# I79_001795, ADP-sugar pyrophosphatase, Cricetulus griseus

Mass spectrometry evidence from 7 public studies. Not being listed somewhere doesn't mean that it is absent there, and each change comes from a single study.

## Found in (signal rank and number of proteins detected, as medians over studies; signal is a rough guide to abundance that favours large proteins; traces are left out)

- CHO cells: rank 370 of 1100 (1 study)
- V79 cells: rank 890 of 2200 (1 study)
- CHO-K1 cells: rank 1200 of 3700 (4 studies, 380 to 2000)
- CHO-K1GS cells: rank 2800 of 4700 (1 study)

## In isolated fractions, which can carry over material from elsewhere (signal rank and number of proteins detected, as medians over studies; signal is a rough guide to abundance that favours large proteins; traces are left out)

- CHO cells, culture medium: rank 300 of 1400 (1 study)

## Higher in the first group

- concentrated feed (hyperosmolality) vs control medium addition, day 8, in CHO DP-12 cells in fed-batch suspension culture, day 8: 1.7-fold (n=4)
- day 7 vs day 3 of fed-batch cultivation, in CHO-K1 cells from 2 L bioreactor fed-batch cultivations: 1.7-fold (n=3)